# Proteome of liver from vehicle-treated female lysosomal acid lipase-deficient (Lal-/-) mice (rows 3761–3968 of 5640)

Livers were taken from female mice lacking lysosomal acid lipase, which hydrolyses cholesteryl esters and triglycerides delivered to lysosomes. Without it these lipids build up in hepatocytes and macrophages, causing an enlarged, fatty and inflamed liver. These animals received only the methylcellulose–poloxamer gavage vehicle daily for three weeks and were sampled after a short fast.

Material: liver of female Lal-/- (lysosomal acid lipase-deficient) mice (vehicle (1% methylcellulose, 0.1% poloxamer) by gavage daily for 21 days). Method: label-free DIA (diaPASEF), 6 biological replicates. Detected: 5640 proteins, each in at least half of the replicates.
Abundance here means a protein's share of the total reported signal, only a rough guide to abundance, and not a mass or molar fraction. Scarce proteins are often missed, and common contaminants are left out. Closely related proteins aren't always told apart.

gene	share (ppm)	detected_in
Fv4	23	6/6
Tram1	23	6/6
F5	23	6/6
Pum2	23	6/6
Ggh	23	6/6
Rab5if	23	6/6
Pou2f1	23	5/6
Coa7	23	6/6
Serpine2	23	6/6
Bpnt2	23	6/6
Zc3h15	23	6/6
Sowahc	23	6/6
Rxra	23	6/6
Slc25a23	22	6/6
Nudcd3	22	5/6
Triobp	22	6/6
Ciao1	22	6/6
Gcc2	22	6/6
Rbm12	22	6/6
Gpx7	22	6/6
Pacsin1	22	5/6
Naip7/Naip6	22	6/6
Pex16	22	6/6
Rbm42	22	6/6
Frk	22	6/6
Slco2b1	22	6/6
Serpinb8	22	6/6
Stk25	22	5/6
Epb41l3	22	6/6
Slc44a2	22	6/6
Acyp2	22	6/6
Dctn6	22	6/6
Taco1	22	6/6
Sdr39u1	22	6/6
Necap1	22	6/6
Dok3	22	6/6
Stat2	22	6/6
Fn3krp	22	6/6
Dnmt3a	22	6/6
P3h1	22	6/6
Cdc73	22	6/6
Sf3b4	22	6/6
Ccdc134	22	6/6
Bzw2	22	6/6
Hint3	22	6/6
Pus1	22	6/6
Daam1	22	6/6
Cherp	22	6/6
Smc4	22	6/6
Ces3b	22	4/6
Pld1	22	6/6
Adap2	22	6/6
Ifi27l2b	22	6/6
Gtf2f2	22	6/6
Nasp	22	6/6
Rabl6	22	6/6
Slc25a16	22	6/6
Retnlg	22	6/6
Ang	22	6/6
Sp110	22	6/6
Pald1	22	6/6
Focad	22	6/6
Rabgef1	22	6/6
Ints11	22	6/6
Pelp1	22	6/6
Slc44a1	22	6/6
Farp2	22	6/6
Retsat	22	6/6
Kif1c	22	6/6
Pelo	22	6/6
Sting1	22	6/6
Cab39l	22	6/6
Lsm14a	22	6/6
Maea	22	6/6
Ubxn6	22	6/6
Bag5	22	6/6
Mtmr9	22	6/6
Mcm2	22	6/6
Ctso	22	6/6
Rmnd1	22	6/6
Nfkb2	22	6/6
Serhl	22	6/6
Mark3	22	6/6
Rex1bd	22	5/6
Prkd3	22	6/6
Cd38	22	6/6
Tgoln1	22	6/6
Thoc3	22	6/6
Plxnb1	22	5/6
Mcam	22	6/6
Mrps15	22	6/6
Pdpr	22	6/6
Gpc6	22	6/6
Shfl	22	6/6
Bloc1s4	22	6/6
Itprid2	22	6/6
Trim3	22	6/6
Rab11fip5	22	6/6
Txlna	21	6/6
Abcf3	21	6/6
Faf1	21	6/6
Timm21	21	6/6
Dock5	21	6/6
Gnptab	21	6/6
Sgk2	21	6/6
Tapt1	21	6/6
Chlsn	21	6/6
Bloc1s1	21	6/6
Irf3	21	6/6
Setd1a	21	6/6
Padi4	21	6/6
Ctr9	21	6/6
Arhgap5	21	6/6
Alg9	21	6/6
Tsr1	21	6/6
Sh3glb2	21	6/6
Mcm6	21	6/6
Ripk3	21	6/6
Ash2l	21	6/6
Pex19	21	6/6
Msrb2	21	6/6
Pds5a	21	6/6
Supt5h	21	6/6
Trip10	21	6/6
Dysf	21	6/6
Smpd2	21	6/6
Rtf1	21	6/6
Dnajc25	21	6/6
Pex11g	21	6/6
Yap1	21	6/6
Lama4	21	6/6
Dmd	21	6/6
Enpp4	21	6/6
Rdh10	21	6/6
Gucy1b1	21	6/6
Kiaa2013	21	6/6
Ankzf1	21	6/6
Vps33b	21	6/6
Cdc42ep1	21	6/6
Pex1	21	6/6
Oard1	21	6/6
Gfm2	21	6/6
Exosc5	21	6/6
Aebp1	21	6/6
Brd9	21	5/6
Lrrc25	21	5/6
Stxbp5	21	6/6
Atg16l1	21	6/6
Map2k2	21	6/6
Mrps31	21	6/6
Pawr	21	6/6
Mta1	21	6/6
Paf1	21	6/6
Lemd3	21	6/6
Ndufaf6	21	6/6
Tbrg4	21	6/6
Hspb8	21	6/6
Rpia	21	6/6
Cyfip2	21	6/6
Nrbp1	21	6/6
Anapc4	21	6/6
Fuom	20	6/6
Tbc1d17	20	6/6
Frmd8	20	6/6
Podn	20	6/6
Q8VE95	20	6/6
Ubl3	20	6/6
Cog2	20	6/6
Scfd2	20	6/6
Brk1	20	6/6
Tor4a	20	6/6
Stx2	20	6/6
Tbc1d2	20	6/6
Slc29a3	20	6/6
Vav2	20	6/6
Dok1	20	6/6
Mfsd1	20	6/6
Dnmt1	20	6/6
Ttc7a	20	6/6
Ncam1	20	6/6
Ednra	20	6/6
Bin1	20	6/6
Lars2	20	6/6
Znf326	20	6/6
Slc30a1	20	6/6
Atp9b	20	6/6
Dgkz	20	6/6
Plod2	20	6/6
Tifa	20	6/6
Plvap	20	6/6
Mrpl48	20	6/6
Wdr44	20	6/6
Tbc1d1	20	6/6
Stambp	20	6/6
P18526	20	6/6
Tmem65	20	6/6
Chac2	20	5/6
Bcam	20	6/6
Xrcc1	20	6/6
Micos13	20	6/6
Fxr2	20	6/6
Tspan9	20	6/6
Tfr2	20	6/6
Cdc40	20	6/6
Cnot9	20	6/6
Cpsf3	20	6/6
Rptor	20	6/6
Poglut2	20	6/6